== Regulator of chromosome condensation, putative (PF3D7_1356600) in Plasmodium falciparum ==

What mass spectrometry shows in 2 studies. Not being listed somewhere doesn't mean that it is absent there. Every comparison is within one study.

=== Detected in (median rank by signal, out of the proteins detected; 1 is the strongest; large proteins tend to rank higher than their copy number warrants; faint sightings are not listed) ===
gametocytes  #2000 of 4300 (1 study)
cultured cells  #2900 of 4100 (1 study)

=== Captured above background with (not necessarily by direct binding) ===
PhIL1-BirA-GFP with biotin vs wild-type 3D7 with biotin — streptavidin pull-downs from Plasmodium falciparum PfPhIL1-BirA-GFP blood-stage parasites vs streptavidin pull-downs from Plasmodium falciparum 3D7 blood-stage parasites — 2.7x (n=2)